Pseudomonas aeruginosa pdxA – 4-hydroxythreonine-4-phosphate dehydrogenase

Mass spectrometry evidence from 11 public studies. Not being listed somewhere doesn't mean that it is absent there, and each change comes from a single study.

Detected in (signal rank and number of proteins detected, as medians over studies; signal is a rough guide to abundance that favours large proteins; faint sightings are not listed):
pellicle biofilm; #320 of 1800 (1 study)
cultured cells; #1500 of 2900 (10 studies, middle half 1200 to 1600)
cultured cells (Pseudomonas aeruginosa with Pseudomonas phage WCHPA-P1); #2300 of 3400 (1 study)

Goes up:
nutrient-replete growth vs 48 h nitrogen starvation — Pseudomonas aeruginosa UCBPP-PA14 cells in MOPS minimal medium — 2x (n=4)